== Ybx2 – Y box binding protein 2, Rattus norvegicus [D4A3P0] ==

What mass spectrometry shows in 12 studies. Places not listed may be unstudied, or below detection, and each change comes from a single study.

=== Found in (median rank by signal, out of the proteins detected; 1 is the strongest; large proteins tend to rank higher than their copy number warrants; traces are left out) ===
spermatids [#26 of 4200 (1 study)]
spermatocytes [#32 of 4300 (1 study)]
testis [#130 of 4400 (2 studies, 32 to 240)]
skeletal muscle [#280 of 3400 (1 study)]
Sertoli cells [#430 of 4400 (1 study)]
bone marrow mesenchymal stromal cells [#570 of 7300 (1 study)]
lung [#580 of 5100 (1 study)]
INS-1E cells [#1000 of 6300 (2 studies, 510 to 1500)]
PC12 cells [#2000 of 3700 (2 studies)]
ovary [#1600 of 2400 (1 study)]
heart primordium [#3200 of 7200 (1 study)]

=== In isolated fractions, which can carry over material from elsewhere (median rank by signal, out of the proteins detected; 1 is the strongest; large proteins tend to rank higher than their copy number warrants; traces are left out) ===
INS-1E cells, membranes [#450 of 9300 (1 study)]
INS-1E cells, nucleus [#490 of 9300 (1 study)]
INS-1E cells, cytoplasm [#630 of 6800 (1 study)]

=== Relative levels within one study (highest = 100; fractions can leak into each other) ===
testis 100, skeletal muscle 18, kidney 8, lung 7

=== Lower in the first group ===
morphine (10 mg/kg daily, 10 days) vs saline control [liver microsomal fraction of adult male Wistar rats]: 2.7x (n=3)
Tbx18 transduction vs GFP transduction [neonatal rat ventricular myocytes in culture]: 1.3x (n=5)

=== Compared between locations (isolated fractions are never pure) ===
nucleus vs total lysate [Rattus norvegicus INS-1E cells]: 1.8x higher (n=3)
leg muscle vs kidney [Rattus norvegicus]: 2.4x higher (n=4)
testis vs kidney [Rattus norvegicus]: 13x higher (n=4)